# CELE_F56C9.10 – BCAS3 WD40 domain-containing protein in Caenorhabditis elegans

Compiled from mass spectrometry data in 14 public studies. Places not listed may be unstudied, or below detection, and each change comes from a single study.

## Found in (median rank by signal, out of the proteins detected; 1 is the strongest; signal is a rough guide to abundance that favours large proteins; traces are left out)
- embryo | rank 920 of 1900 (1 study)
- whole body | rank 2000 of 5100 (3 studies, 1200 to 2700)
- whole organism | rank 2200 of 4100 (6 studies, 1700 to 2400)
- whole animal | rank 2400 of 4700 (4 studies, 1200 to 2600)

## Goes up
- ufd-3 mutant vs wild type, in whole Caenorhabditis elegans worms: 1.7-fold (n=3)